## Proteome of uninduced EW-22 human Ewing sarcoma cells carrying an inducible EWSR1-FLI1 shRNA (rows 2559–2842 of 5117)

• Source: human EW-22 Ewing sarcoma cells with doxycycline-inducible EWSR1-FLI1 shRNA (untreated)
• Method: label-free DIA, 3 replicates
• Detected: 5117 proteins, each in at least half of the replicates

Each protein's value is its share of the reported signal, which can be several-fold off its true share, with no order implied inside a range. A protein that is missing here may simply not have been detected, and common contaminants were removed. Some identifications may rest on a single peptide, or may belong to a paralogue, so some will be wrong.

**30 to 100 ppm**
• AARSD1 – Alanyl-tRNA editing protein Aarsd1 [Q9BTE6]
• ABCD1 – ATP-binding cassette sub-family D member 1 [P33897]
• ACAP2 – Arf-GAP with coiled-coil, ANK repeat and PH domain-containing protein 2 [Q15057]
• ACTR10 – Actin-related protein 10 [Q9NZ32]
• ADD3 – Gamma-adducin [Q9UEY8]
• ADPGK – ADP-dependent glucokinase [Q9BRR6]
• AGTRAP – Type-1 angiotensin II receptor-associated protein [Q6RW13]
• ANKLE2 – Ankyrin repeat and LEM domain-containing protein 2 [Q86XL3]
• ANKRD11 – Ankyrin repeat domain-containing protein 11 [Q6UB99]
• AP2S1 – AP-2 complex subunit sigma [P53680]
• ARFGEF2 – Brefeldin A-inhibited guanine nucleotide-exchange protein 2 [Q9Y6D5]
• ARHGAP5 – Rho GTPase-activating protein 5 [Q13017]
• ARHGEF17 – Rho guanine nucleotide exchange factor 17 [Q96PE2]
• ARHGEF3 – Rho guanine nucleotide exchange factor 3 [Q9NR81]
• ARID2 – AT-rich interactive domain-containing protein 2 [Q68CP9]
• ARL8B – ADP-ribosylation factor-like protein 8B [Q9NVJ2]
• ARMC6 – Armadillo repeat-containing protein 6 [Q6NXE6]
• ARSB – Arylsulfatase B [P15848]
• ATP2A3 – Sarcoplasmic/endoplasmic reticulum calcium ATPase 3 [Q93084]
• ATP6V1D – V-type proton ATPase subunit D [Q9Y5K8]
• BAZ1A – Bromodomain adjacent to zinc finger domain protein 1A [Q9NRL2]
• BCAT2 – Branched-chain-amino-acid aminotransferase, mitochondrial [O15382]
• BRI3BP – BRI3-binding protein [Q8WY22]
• C8orf33 – UPF0488 protein C8orf33 [Q9H7E9]
• CARHSP1 – Calcium-regulated heat-stable protein 1 [Q9Y2V2]
• CASP3 – Caspase-3 [P42574]
• CCDC134 – Coiled-coil domain-containing protein 134 [Q9H6E4]
• CCDC80 – Coiled-coil domain-containing protein 80 [Q76M96]
• CCDC86 – Coiled-coil domain-containing protein 86 [Q9H6F5]
• CD2AP – CD2-associated protein [Q9Y5K6]
• CDC42BPB – Serine/threonine-protein kinase MRCK beta [Q9Y5S2]
• CEBPZ – CCAAT/enhancer-binding protein zeta [Q03701]
• CEP290 – Centrosomal protein of 290 kDa [O15078]
• CLINT1 – Clathrin interactor 1 [Q14677]
• CLPB – Mitochondrial disaggregase [Q9H078]
• CLPTM1L – Lipid scramblase CLPTM1L [Q96KA5]
• CNOT3 – CCR4-NOT transcription complex subunit 3 [O75175]
• CNOT9 – CCR4-NOT transcription complex subunit 9 [Q92600]
• COL11A1 – Collagen alpha-1(XI) chain [P12107]
• COPS7A – COP9 signalosome complex subunit 7a [Q9UBW8]
• CRYZL1 – Quinone oxidoreductase-like protein 1 [O95825]
• CWF19L1 – CWF19-like protein 1 [Q69YN2]
• DCAF7 – DDB1- and CUL4-associated factor 7 [P61962]
• DCUN1D1 – DCN1-like protein 1 [Q96GG9]
• DDAH2 – Putative hydrolase DDAH2 [O95865]
• DDX10 – Probable ATP-dependent RNA helicase DDX10 [Q13206]
• DDX3Y – ATP-dependent RNA helicase DDX3Y [O15523]
• DDX56 – Probable ATP-dependent RNA helicase DDX56 [Q9NY93]
• DHPS – Deoxyhypusine synthase [P49366]
• DIMT1 – Dimethyladenosine transferase [Q9UNQ2]
• DIS3L2 – DIS3-like exonuclease 2 [Q8IYB7]
• DNAJB6 – DnaJ homolog subfamily B member 6 [O75190]
• DPH5 – Diphthine methyl ester synthase [Q9H2P9]
• DPP7 – Dipeptidyl peptidase 2 [Q9UHL4]
• DR1 – Protein Dr1 [Q01658]
• DTYMK – Thymidylate kinase [P23919]
• ELOVL5 – Very long chain fatty acid elongase 5 [Q9NYP7]
• EXOC6B – Exocyst complex component 6B [Q9Y2D4]
• FAHD1 – Oxaloacetate tautomerase FAHD1, mitochondrial [Q6P587]
• FAM20B – Glycosaminoglycan xylosylkinase [O75063]
• FAM50A – Protein FAM50A [Q14320]
• FAM98A – Protein FAM98A [Q8NCA5]
• GDPD5 – Glycerophosphodiester phosphodiesterase domain-containing protein 5 [Q8WTR4]
• GMIP – GEM-interacting protein [Q9P107]
• GNA11 – Guanine nucleotide-binding protein subunit alpha-11 [P29992]
• GNPNAT1 – Glucosamine 6-phosphate N-acetyltransferase [Q96EK6]
• GPX8 – Probable glutathione peroxidase 8 [Q8TED1]
• GSK3A – Glycogen synthase kinase-3 alpha [P49840]
• GSK3B – Glycogen synthase kinase-3 beta [P49841]
• GTF2F1 – General transcription factor IIF subunit 1 [P35269]
• H2AC21 – Histone H2A type 2-B [Q8IUE6]
• HARS2 – Histidine--tRNA ligase, mitochondrial [P49590]
• HDHD2 – Haloacid dehalogenase-like hydrolase domain-containing protein 2 [Q9H0R4]
• HEXA – Beta-hexosaminidase subunit alpha [P06865]
• HIBADH – 3-hydroxyisobutyrate dehydrogenase, mitochondrial [P31937]
• ICAM1 – Intercellular adhesion molecule 1 [P05362]
• IGSF3 – Immunoglobulin superfamily member 3 [O75054]
• INPPL1 – Phosphatidylinositol 3,4,5-trisphosphate 5-phosphatase 2 [O15357]
• INTS1 – Integrator complex subunit 1 [Q8N201]
• IRF2BP2 – Interferon regulatory factor 2-binding protein 2 [Q7Z5L9]
• IRGQ – Immunity-related GTPase family Q protein [Q8WZA9]
• IRS2 – Insulin receptor substrate 2 [Q9Y4H2]
• JPT1 – Jupiter microtubule associated homolog 1 [Q9UK76]
• KAT7 – Histone acetyltransferase KAT7 [O95251]
• KRR1 – KRR1 small subunit processome component homolog [Q13601]
• LONP2 – Lon protease homolog 2, peroxisomal [Q86WA8]
• LSM12 – Protein LSM12 [Q3MHD2]
• MAP3K4 – Mitogen-activated protein kinase kinase kinase 4 [Q9Y6R4]
• MEN1 – Menin [O00255]
• METTL1 – tRNA (guanine-N(7)-)-methyltransferase [Q9UBP6]
• METTL3 – N(6)-adenosine-methyltransferase catalytic subunit METTL3 [Q86U44]
• MFF – Mitochondrial fission factor [Q9GZY8]
• MMGT1 – ER membrane protein complex subunit 5 [Q8N4V1]
• MORC3 – MORC family CW-type zinc finger protein 3 [Q14149]
• MRPL17 – Large ribosomal subunit protein bL17m [Q9NRX2]
• MRPL21 – Large ribosomal subunit protein bL21m [Q7Z2W9]
• MRPL58 – Large ribosomal subunit protein mL62 [Q14197]
• MRPS26 – Small ribosomal subunit protein mS26 [Q9BYN8]
• MRPS35 – Small ribosomal subunit protein mS35 [P82673]
• MRPS7 – Small ribosomal subunit protein uS7m [Q9Y2R9]
• MRRF – Ribosome-recycling factor, mitochondrial [Q96E11]
• MTCH1 – Mitochondrial carrier homolog 1 [Q9NZJ7]
• MTMR6 – Phosphatidylinositol-3,5-bisphosphate 3-phosphatase MTMR6 [Q9Y217]
• MTMR9 – Myotubularin-related protein 9 [Q96QG7]
• MTPAP – Poly(A) RNA polymerase, mitochondrial [Q9NVV4]
• MYL1 – Myosin light chain 1/3, skeletal muscle isoform [P05976]
• MYO5C – Unconventional myosin-Vc [Q9NQX4]
• NAIP – Baculoviral IAP repeat-containing protein 1 [Q13075]
• NAV1 – Neuron navigator 1 [Q8NEY1]
• NBAS – NBAS subunit of NRZ tethering complex [A2RRP1]
• NCAPH – Condensin complex subunit 2 [Q15003]
• NDUFS8 – NADH dehydrogenase [ubiquinone] iron-sulfur protein 8, mitochondrial [O00217]
• NEO1 – Neogenin [Q92859]
• NGDN – Neuroguidin [Q8NEJ9]
• NIF3L1 – NIF3-like protein 1 [Q9GZT8]
• NIP7 – 60S ribosome subunit biogenesis protein NIP7 homolog [Q9Y221]
• NSA2 – Ribosome biogenesis protein NSA2 homolog [O95478]
• NUP37 – Nucleoporin Nup37 [Q8NFH4]
• NUP58 – Nucleoporin p58/p45 [Q9BVL2]
• NUP85 – Nuclear pore complex protein Nup85 [Q9BW27]
• OCRL – Inositol polyphosphate 5-phosphatase OCRL [Q01968]
• ODR4 – Protein odr-4 homolog [Q5SWX8]
• OSGEP – tRNA N6-adenosine threonylcarbamoyltransferase [Q9NPF4]
• OSTC – Oligosaccharyltransferase complex subunit OSTC [Q9NRP0]
• PCIF1 – mRNA (2'-O-methyladenosine-N(6)-)-methyltransferase [Q9H4Z3]
• PIK3R4 – Phosphoinositide 3-kinase regulatory subunit 4 [Q99570]
• PIWIL1 – Piwi-like protein 1 [Q96J94]
• PLEKHG3 – Pleckstrin homology domain-containing family G member 3 [A1L390]
• PLP2 – Proteolipid protein 2 [Q04941]
• POLR3A – DNA-directed RNA polymerase III subunit RPC1 [O14802]
• PPARG – Peroxisome proliferator-activated receptor gamma [P37231]
• PPP2R1B – Serine/threonine-protein phosphatase 2A 65 kDa regulatory subunit A beta isoform [P30154]
• PPP3R1 – Calcineurin subunit B type 1 [P63098]
• PPP4R1 – Serine/threonine-protein phosphatase 4 regulatory subunit 1 [Q8TF05]
• PRKCI – Protein kinase C iota type [P41743]
• PRPF38A – Pre-mRNA-splicing factor 38A [Q8NAV1]
• PRUNE1 – Exopolyphosphatase PRUNE1 [Q86TP1]
• PSMD9 – 26S proteasome non-ATPase regulatory subunit 9 [O00233]
• RAB11B – Ras-related protein Rab-11B [Q15907]
• RAB11FIP1 – Rab11 family-interacting protein 1 [Q6WKZ4]
• RABEP2 – Rab GTPase-binding effector protein 2 [Q9H5N1]
• RAD21 – Double-strand-break repair protein rad21 homolog [O60216]
• RAP1A – Ras-related protein Rap-1A [P62834]
• RAP1GAP – Rap1 GTPase-activating protein 1 [P47736]
• RDH10 – Retinol dehydrogenase 10 [Q8IZV5]
• REXO2 – Oligoribonuclease, mitochondrial [Q9Y3B8]
• RIC1 – Guanine nucleotide exchange factor subunit RIC1 [Q4ADV7]
• RLIG1 – RNA ligase 1 [Q8N999]
• RMDN1 – Regulator of microtubule dynamics protein 1 [Q96DB5]
• RNASEH2A – Ribonuclease H2 subunit A [O75792]
• RPL37 – Large ribosomal subunit protein eL37 [P61927]
• RPP30 – Ribonuclease P protein subunit p30 [P78346]
• RPP38 – Ribonuclease P protein subunit p38 [P78345]
• RPS29 – Small ribosomal subunit protein uS14 [P62273]
• S100A11 – Protein S100-A11 [P31949]
• S100A9 – Protein S100-A9 [P06702]
• SAMD9L – Sterile alpha motif domain-containing protein 9-like [Q8IVG5]
• SDAD1 – Protein SDA1 homolog [Q9NVU7]
• SDF4 – 45 kDa calcium-binding protein [Q9BRK5]
• SEC24A – Protein transport protein Sec24A [O95486]
• SIGMAR1 – Sigma non-opioid intracellular receptor 1 [Q99720]
• SLC4A2 – Anion exchange protein 2 [P04920]
• SLC7A5 – Large neutral amino acids transporter small subunit 1 [Q01650]
• SLFN5 – Schlafen family member 5 [Q08AF3]
• SLTM – SAFB-like transcription modulator [Q9NWH9]
• SMAD4 – Mothers against decapentaplegic homolog 4 [Q13485]
• SPCS3 – Signal peptidase complex subunit 3 [P61009]
• SPG21 – Maspardin [Q9NZD8]
• SRP9 – Signal recognition particle 9 kDa protein [P49458]
• ST13 – Hsc70-interacting protein [P50502]
• STUB1 – E3 ubiquitin-protein ligase CHIP [Q9UNE7]
• STXBP3 – Syntaxin-binding protein 3 [O00186]
• SWAP70 – Switch-associated protein 70 [Q9UH65]
• TAB1 – TGF-beta-activated kinase 1 and MAP3K7-binding protein 1 [Q15750]
• TAF5 – Transcription initiation factor TFIID subunit 5 [Q15542]
• TAGLN – Transgelin [Q01995]
• TBC1D15 – TBC1 domain family member 15 [Q8TC07]
• TBC1D4 – TBC1 domain family member 4 [O60343]
• TEX2 – Testis-expressed protein 2 [Q8IWB9]
• TEX9 – Testis-expressed protein 9 [Q8N6V9]
• TMEM205 – Transmembrane protein 205 [Q6UW68]
• TMEM97 – Sigma intracellular receptor 2 [Q5BJF2]
• TOMM5 – Mitochondrial import receptor subunit TOM5 homolog [Q8N4H5]
• TP53BP2 – Apoptosis-stimulating of p53 protein 2 [Q13625]
• TRAPPC3 – Trafficking protein particle complex subunit 3 [O43617]
• UBE4A – Ubiquitin conjugation factor E4 A [Q14139]
• UPF3B – Regulator of nonsense transcripts 3B [Q9BZI7]
• UQCRQ – Cytochrome b-c1 complex subunit 8 [O14949]
• VPS16 – Vacuolar protein sorting-associated protein 16 homolog [Q9H269]
• VPS45 – Vacuolar protein sorting-associated protein 45 [Q9NRW7]
• WASL – Actin nucleation-promoting factor WASL [O00401]
• WRNIP1 – ATPase WRNIP1 [Q96S55]
• YARS2 – Tyrosine--tRNA ligase, mitochondrial [Q9Y2Z4]
• ZC3HC1 – Zinc finger C3HC-type protein 1 [Q86WB0]
• ZNF598 – E3 ubiquitin-protein ligase ZNF598 [Q86UK7]
• ZNF622 – Cytoplasmic 60S subunit biogenesis factor ZNF622 [Q969S3]

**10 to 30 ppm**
• AKAP17A – A-kinase anchor protein 17A [Q02040]
• ALG5 – Dolichyl-phosphate beta-glucosyltransferase [Q9Y673]
• ANKFY1 – Rabankyrin-5 [Q9P2R3]
• AP3M1 – AP-3 complex subunit mu-1 [Q9Y2T2]
• ARHGDIB – Rho GDP-dissociation inhibitor 2 [P52566]
• ARHGEF6 – Rho guanine nucleotide exchange factor 6 [Q15052]
• ATG3 – Ubiquitin-like-conjugating enzyme ATG3 [Q9NT62]
• ATP6V0A1 – V-type proton ATPase 116 kDa subunit a 1 [Q93050]
• BCL2L13 – Bcl-2-like protein 13 [Q9BXK5]
• BNIP1 – Vesicle transport protein SEC20 [Q12981]
• BUD23 – 18S rRNA (guanine-N(7))-methyltransferase [O43709]
• CERS2 – Ceramide synthase 2 [Q96G23]
• CISD1 – CDGSH iron-sulfur domain-containing protein 1 [Q9NZ45]
• CMTR1 – Cap-specific mRNA (nucleoside-2'-O-)-methyltransferase 1 [Q8N1G2]
• COG7 – Conserved oligomeric Golgi complex subunit 7 [P83436]
• CRYBG3 – Very large A-kinase anchor protein [Q68DQ2]
• CUL4A – Cullin-4A [Q13619]
• DCUN1D5 – DCN1-like protein 5 [Q9BTE7]
• DERA – Deoxyribose-phosphate aldolase [Q9Y315]
• DHFR – Dihydrofolate reductase [P00374]
• DLC1 – Rho GTPase-activating protein 7 [Q96QB1]
• EIF2B2 – Translation initiation factor eIF2B subunit beta [P49770]
• EMC2 – ER membrane protein complex subunit 2 [Q15006]
• ERC1 – ELKS/Rab6-interacting/CAST family member 1 [Q8IUD2]
• ESCO1 – N-acetyltransferase ESCO1 [Q5FWF5]
• EXOC2 – Exocyst complex component 2 [Q96KP1]
• FLYWCH2 – FLYWCH family member 2 [Q96CP2]
• FYTTD1 – UAP56-interacting factor [Q96QD9]
• GALE – UDP-glucose 4-epimerase [Q14376]
• GRK2 – Beta-adrenergic receptor kinase 1 [P25098]
• GUK1 – Guanylate kinase [Q16774]
• GYS1 – Glycogen [starch] synthase, muscle [P13807]
• HAS1 – Hyaluronan synthase 1 [Q92839]
• HDDC2 – 5'-deoxynucleotidase HDDC2 [Q7Z4H3]
• HERC2 – E3 ubiquitin-protein ligase HERC2 [O95714]
• HEXIM1 – Protein HEXIM1 [O94992]
• HMBS – Porphobilinogen deaminase [P08397]
• INTS6 – Integrator complex subunit 6 [Q9UL03]
• INTS7 – Integrator complex subunit 7 [Q9NVH2]
• IPO13 – Importin-13 [O94829]
• ITM2A – Integral membrane protein 2A [O43736]
• IWS1 – Protein IWS1 homolog [Q96ST2]
• KDM3B – Lysine-specific demethylase 3B [Q7LBC6]
• KIF20B – Kinesin-like protein KIF20B [Q96Q89]
• LAMB2 – Laminin subunit beta-2 [P55268]
• LMAN2L – VIP36-like protein [Q9H0V9]
• LRRC8C – Volume-regulated anion channel subunit LRRC8C [Q8TDW0]
• MMS19 – MMS19 nucleotide excision repair protein homolog [Q96T76]
• MRPL14 – Large ribosomal subunit protein uL14m [Q6P1L8]
• MRPL41 – Large ribosomal subunit protein mL41 [Q8IXM3]
• MRPL46 – Large ribosomal subunit protein mL46 [Q9H2W6]
• MRPL49 – Large ribosomal subunit protein mL49 [Q13405]
• NDUFB8 – NADH dehydrogenase [ubiquinone] 1 beta subcomplex subunit 8, mitochondrial [O95169]
• NHERF2 – Na(+)/H(+) exchange regulatory cofactor NHE-RF2 [Q15599]
• NPTN – Neuroplastin [Q9Y639]
• NUDT9 – ADP-ribose pyrophosphatase, mitochondrial [Q9BW91]
• NXN – Nucleoredoxin [Q6DKJ4]
• PAK4 – Serine/threonine-protein kinase PAK 4 [O96013]
• PALM2AKAP2 – PALM2-AKAP2 fusion protein [Q9Y2D5]
• PDCD5 – Programmed cell death protein 5 [O14737]
• PDIA5 – Protein disulfide-isomerase A5 [Q14554]
• PHC2 – Polyhomeotic-like protein 2 [Q8IXK0]
• PIP4K2C – Phosphatidylinositol 5-phosphate 4-kinase type-2 gamma [Q8TBX8]
• PPIP5K2 – Inositol hexakisphosphate and diphosphoinositol-pentakisphosphate kinase 2 [O43314]
• PRKRA – Interferon-inducible double-stranded RNA-dependent protein kinase activator A [O75569]
• PUDP – Pseudouridine-5'-phosphatase [Q08623]
• RAB23 – Ras-related protein Rab-23 [Q9ULC3]
• RAB9A – Ras-related protein Rab-9A [P51151]
• RALBP1 – RalA-binding protein 1 [Q15311]
• RENBP – N-acylglucosamine 2-epimerase [P51606]
• RTF2 – Replication termination factor 2 [Q9BY42]
• SEPTIN5 – Septin-5 [Q99719]
• SHMT1 – Serine hydroxymethyltransferase, cytosolic [P34896]
• SOAT1 – Sterol O-acyltransferase 1 [P35610]
• STK3 – Serine/threonine-protein kinase 3 [Q13188]
• STMN2 – Stathmin-2 [Q93045]
• STRN4 – Striatin-4 [Q9NRL3]
• TBC1D5 – TBC1 domain family member 5 [Q92609]
• THNSL1 – Threonine synthase-like 1 [Q8IYQ7]
• TMCO1 – Calcium load-activated calcium channel [Q9UM00]
• TMUB1 – Transmembrane and ubiquitin-like domain-containing protein 1 [Q9BVT8]
• TNPO2 – Transportin-2 [O14787]
• UBR7 – Putative E3 ubiquitin-protein ligase UBR7 [Q8N806]
• WASF2 – Actin-binding protein WASF2 [Q9Y6W5]
• WDR11 – WD repeat-containing protein 11 [Q9BZH6]
• ZBED1 – E3 SUMO-protein ligase ZBED1 [O96006]
• ZMYM4 – Zinc finger MYM-type protein 4 [Q5VZL5]
• ZNF280C – Zinc finger protein 280C [Q8ND82]